## Cer 16:0;O2/22:0

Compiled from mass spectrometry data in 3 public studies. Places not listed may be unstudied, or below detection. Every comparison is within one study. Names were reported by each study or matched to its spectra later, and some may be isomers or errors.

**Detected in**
- skeletal muscle (Danio rerio) — 1 study
- whole body (Haemonchus contortus) — 1 study
- intestinal lumen (Homo sapiens) — 1 study
- stool (Homo sapiens) — 1 study